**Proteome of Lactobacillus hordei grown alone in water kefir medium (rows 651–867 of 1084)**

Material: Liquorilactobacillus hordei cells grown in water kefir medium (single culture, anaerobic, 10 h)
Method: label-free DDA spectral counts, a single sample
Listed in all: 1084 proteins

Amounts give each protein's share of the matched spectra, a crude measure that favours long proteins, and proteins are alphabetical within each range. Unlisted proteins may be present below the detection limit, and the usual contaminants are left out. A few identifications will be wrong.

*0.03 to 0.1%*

| gene name | protein |
| --- | --- |
| argH | Argininosuccinate lyase |
| argR | Arginine repressor |
| birA | Bifunctional ligase/repressor BirA |
| BSQ49_00165 | Regulatory protein YycH domain-containing protein |
| BSQ49_00480 | FAD:protein FMN transferase |
| BSQ49_00510 | NADPH-dependent FMN reductase |
| BSQ49_00750 | Hydrolase |
| BSQ49_00860 | Diacylglycerol kinase |
| BSQ49_00960 | Transcriptional regulator |
| BSQ49_01180 | Amidase |
| BSQ49_01310 | ABC transporter permease |
| BSQ49_01330 | GntR family transcriptional regulator |
| BSQ49_01345 | Uncharacterized protein |
| BSQ49_01390 | LytR family transcriptional regulator |
| BSQ49_01495 | Transcriptional regulator CtsR |
| BSQ49_01720 | Type VII secretion protein EsaA |
| BSQ49_02045 | GMP synthase |
| BSQ49_02140 | P-type Cu(+) transporter |
| BSQ49_02175 | Oxidoreductase |
| BSQ49_02475 | DUF1934 domain-containing protein |
| BSQ49_02550 | Uncharacterized protein |
| BSQ49_02900 | Transcriptional regulator |
| BSQ49_02940 | Phosphosulfolactate synthase |
| BSQ49_03100 | Hydrolase |
| BSQ49_03105 | Nicotinate phosphoribosyltransferase |
| BSQ49_03130 | Putative gluconeogenesis factor |
| BSQ49_03245 | D-alanyl-D-alanine dipeptidase |
| BSQ49_03285 | GTP pyrophosphokinase |
| BSQ49_03330 | Putative tRNA (cytidine(34)-2'-O)-methyltransferase |
| BSQ49_03345 | Peptidase M16 |
| BSQ49_03350 | 3-oxoacyl-ACP reductase |
| BSQ49_03385 | Carboxypeptidase |
| BSQ49_03510 | Aspartate aminotransferase |
| BSQ49_03545 | Metallophosphoesterase |
| BSQ49_03705 | Putative pre-16S rRNA nuclease |
| BSQ49_03785 | DUF2507 domain-containing protein |
| BSQ49_03920 | Cystathionine gamma-synthase |
| BSQ49_04005 | L-Rha 1,3-L-rhamnosyltransferase |
| BSQ49_04015 | dTDP-4-dehydrorhamnose 3,5-epimerase |
| BSQ49_04080 | Multidrug transporter |
| BSQ49_04165 | 6-phospho-beta-glucosidase |
| BSQ49_04350 | Glycosyltransferase 2-like domain-containing protein |
| BSQ49_04380 | non-specific protein-tyrosine kinase |
| BSQ49_04440 | Firmicu-CTERM sorting domain-containing protein |
| BSQ49_04450 | Putative glycosyltransferase, exosortase G system-associated |
| BSQ49_04585 | Exopolyphosphatase |
| BSQ49_04655 | UDP-glucose 6-dehydrogenase |
| BSQ49_04675 | Cold-shock protein |
| BSQ49_04685 | Cell shape-determining protein MreC |
| BSQ49_04720 | Core domain-containing protein |
| BSQ49_04890 | NADPH-dependent oxidoreductase |
| BSQ49_04980 | Uncharacterized protein |
| BSQ49_05030 | Uncharacterized protein |
| BSQ49_05080 | Phage capsid protein |
| BSQ49_05320 | Ribose-5-phosphate isomerase |
| BSQ49_05395 | Peptide ABC transporter permease |
| BSQ49_05405 | Oligopeptide transport ATP-binding protein AmiE |
| BSQ49_05695 | Lipoprotein |
| BSQ49_05890 | Aminotransferase |
| BSQ49_06015 | Uncharacterized protein |
| BSQ49_06195 | Signal peptidase I |
| BSQ49_06355 | DUF2179 domain-containing protein |
| BSQ49_06405 | Pseudouridine synthase |
| BSQ49_06435 | DNA-binding protein |
| BSQ49_06480 | SAM-dependent methyltransferase |
| BSQ49_06635 | Nucleoside hydrolase |
| BSQ49_06670 | Riboflavin biosynthesis protein |
| BSQ49_06780 | UPF0291 protein BSQ49_06780 |
| BSQ49_06875 | Aminoglycoside phosphotransferase domain-containing protein |
| BSQ49_06885 | 2-keto-4-pentenoate hydratase |
| BSQ49_07070 | Threonylcarbamoyl-AMP synthase |
| BSQ49_07255 | Uncharacterized protein |
| BSQ49_07385 | Transcriptional regulator |
| BSQ49_07395 | Tetratricopeptide repeat protein |
| BSQ49_07415 | Cysteine desulfurase NifS |
| BSQ49_07430 | ADP-ribose pyrophosphatase |
| BSQ49_07450 | RNA-binding protein |
| BSQ49_07500 | Penicillin-binding protein |
| BSQ49_07695 | Aluminum resistance protein |
| BSQ49_07750 | Potassium transporter Trk |
| BSQ49_07985 | HIT family protein |
| BSQ49_08185 | Ferredoxin--NADP reductase |
| BSQ49_08255 | Multifunctional 2',3'-cyclic-nucleotide 2'-phosphodiesterase/5'-nucleotidase/3'-nucleotidase |
| BSQ49_08310 | Probable transcriptional regulatory protein BSQ49_08310 |
| BSQ49_08455 | Histidinol-phosphatase |
| BSQ49_08480 | Alkaline phosphatase |
| BSQ49_08520 | Ribonuclease H |
| BSQ49_08625 | DNA polymerase III polC-type |
| BSQ49_08740 | 1,2-diacylglycerol 3-glucosyltransferase |
| BSQ49_08805 | Teichoic acid ABC transporter ATP-binding protein |
| BSQ49_08910 | Succinate-semialdehyde dehydrogenase |
| BSQ49_08955 | Oxidoreductase |
| BSQ49_08960 | Gamma-glutamyl-gamma-aminobutyrate hydrolase |
| BSQ49_09130 | Reductase |
| BSQ49_09165 | RpiR family transcriptional regulator |
| BSQ49_09320 | ABC transporter domain-containing protein |
| BSQ49_09400 | histidine kinase |
| BSQ49_09415 | Lipoprotein |
| BSQ49_09420 | Gamma-glutamyl-gamma-aminobutyrate hydrolase |
| BSQ49_09670 | Solute-binding protein family 5 domain-containing protein |
| BSQ49_09795 | HTH merR-type domain-containing protein |
| BSQ49_09975 | GntR family transcriptional regulator |
| BSQ49_10025 | Malate dehydrogenase |
| BSQ49_10295 | Lactate dehydrogenase |
| BSQ49_10690 | Adenine phosphoribosyltransferase |
| BSQ49_10890 | protein-glutamate O-methyltransferase |
| BSQ49_10925 | Flagellar hook-basal body protein |
| BSQ49_11005 | Flagellar assembly protein FliH |
| BSQ49_11030 | Flagellar basal body rod protein FlgB |
| BSQ49_11100 | Metal ABC transporter substrate-binding protein |
| BSQ49_11105 | ABC transporter ATP-binding protein |
| BSQ49_11130 | Integral membrane protein |
| BSQ49_11175 | DNA translocase FtsK |
| BSQ49_11405 | ABM domain-containing protein |
| BSQ49_11520 | Uncharacterized protein |
| BSQ49_11675 | MerR family transcriptional regulator |
| BSQ49_12185 | Uncharacterized protein |
| BSQ49_12200 | DUF5640 domain-containing protein |
| BSQ49_12230 | Conjugal transfer protein |
| BSQ49_12310 | Uncharacterized protein |
| BSQ49_12430 | Fructokinase |
| BSQ50_00285 | UPF0237 protein BSQ50_00285 |
| BSQ50_11730 | Lysophospholipase |
| BSQ50_11785 | Uncharacterized protein |
| BSQ50_11800 | Uncharacterized protein |
| BSQ50_12005 | Arsenate reductase |
| BSQ50_12120 | Uncharacterized protein |
| BSQ50_12150 | Uncharacterized protein |
| carA | Carbamoyl phosphate synthase small chain |
| cas9 | CRISPR-associated endonuclease Cas9 |
| cca | CCA-adding enzyme |
| cinA | Putative competence-damage inducible protein |
| coaD | Phosphopantetheine adenylyltransferase |
| dinG | 3'-5' exonuclease DinG |
| dltC | D-alanyl carrier protein |
| era | GTPase Era |
| flgG | Flagellar hook protein FlgE |
| fliL | Flagellar protein FliL |
| fmt | Methionyl-tRNA formyltransferase |
| folD | Bifunctional protein FolD |
| glnQ | Glutamine ABC transporter ATP-binding protein |
| hisA | 1-(5-phosphoribosyl)-5-[(5-phosphoribosylamino)methylideneamino] imidazole-4-carboxamide isomerase |
| hisI | Phosphoribosyl-AMP cyclohydrolase |
| hrcA | Heat-inducible transcription repressor HrcA |
| hslV | ATP-dependent protease subunit HslV |
| htpX | Protease HtpX homolog |
| menE | 2-succinylbenzoate--CoA ligase |
| minC | Probable septum site-determining protein MinC |
| mprF | Phosphatidylglycerol lysyltransferase |
| mscL | Large-conductance mechanosensitive channel |
| murF | UDP-N-acetylmuramoyl-tripeptide--D-alanyl-D-alanine ligase |
| nrdR | Transcriptional repressor NrdR |
| potA | Spermidine/putrescine import ATP-binding protein PotA |
| prfB | Peptide chain release factor 2 |
| proB | Glutamate 5-kinase |
| purM | Phosphoribosylformylglycinamidine cyclo-ligase |
| purN | Phosphoribosylglycinamide formyltransferase |
| pxpA | 5-oxoprolinase subunit A |
| pyrB | Aspartate carbamoyltransferase |
| pyrD | Dihydroorotate dehydrogenase |
| queC | 7-cyano-7-deazaguanine synthase |
| radA | DNA repair protein RadA |
| rbfA | Ribosome-binding factor A |
| recD2 | ATP-dependent RecD2 DNA helicase |
| rnc | Ribonuclease 3 |
| rplV | Large ribosomal subunit protein uL22 |
| rpmD | Large ribosomal subunit protein uL30 |
| rsfS | Ribosomal silencing factor RsfS |
| rsgA | Small ribosomal subunit biogenesis GTPase RsgA |
| smc | Chromosome partition protein Smc |
| thrB | Homoserine kinase |
| tilS | tRNA(Ile)-lysidine synthase |
| whiA | Probable cell division protein WhiA |
| xseA | Exodeoxyribonuclease 7 large subunit |
| yabA | Replication initiation control protein YabA |

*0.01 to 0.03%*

| gene name | description |
| --- | --- |
| BSQ49_00045 | Single-stranded DNA-binding protein |
| BSQ49_00795 | CsbD-like domain-containing protein |
| BSQ49_01125 | Phosphatidylglycerophosphatase A |
| BSQ49_01170 | Cysteine hydrolase |
| BSQ49_01405 | Transcriptional regulator |
| BSQ49_01715 | ESAT-6-like protein |
| BSQ49_01860 | LysR family transcriptional regulator |
| BSQ49_02250 | Peptidoglycan-binding protein LysM |
| BSQ49_02680 | N-acetylglucosaminyldiphosphoundecaprenol N-acetyl-beta-D-mannosaminyltransferase |
| BSQ49_02765 | PIN domain-containing protein |
| BSQ49_03050 | DNA-binding response regulator |
| BSQ49_03255 | Metallo-beta-lactamase domain-containing protein |
| BSQ49_03415 | Universal stress protein |
| BSQ49_03700 | UPF0297 protein BSQ49_03700 |
| BSQ49_03795 | Phosphoesterase |
| BSQ49_04090 | LysR family transcriptional regulator |
| BSQ49_04455 | 6-carboxy-5,6,7,8-tetrahydropterin synthase |
| BSQ49_04855 | Transcriptional regulator |
| BSQ49_05640 | GNAT family N-acetyltransferase |
| BSQ49_05690 | TetR family transcriptional regulator |
| BSQ49_05975 | Cytosine permease |
| BSQ49_06320 | DUF2140 domain-containing protein |
| BSQ49_07000 | DUF2969 domain-containing protein |
| BSQ49_07145 | Uncharacterized protein |
| BSQ49_07705 | DUF3042 domain-containing protein |
| BSQ49_07980 | Multidrug ABC transporter ATP-binding protein |
| BSQ49_08490 | DNA-binding response regulator |
| BSQ49_09425 | dTDP-4-dehydrorhamnose 3,5-epimerase |
| BSQ49_10165 | PTS mannose/fructose/sorbose transporter subunit IIB |
| BSQ49_11700 | DNA-binding response regulator |
| BSQ49_12460 | PTS fructose transporter subunit IID |
| BSQ50_06130 | HslU--HslV peptidase ATPase subunit |
| BSQ50_07230 | Alkaline-shock protein |
| BSQ50_08975 | LacI family transcriptional regulator |
| BSQ50_11860 | IrrE N-terminal-like domain-containing protein |
| hisE | Phosphoribosyl-ATP pyrophosphatase |
| luxS | S-ribosylhomocysteine lyase |
| msrB | Peptide methionine sulfoxide reductase MsrB |
| pyrF | Orotidine 5'-phosphate decarboxylase |
| rpmB | Large ribosomal subunit protein bL28 |
| secY | Protein translocase subunit SecY |
| yidC | Membrane protein insertase YidC |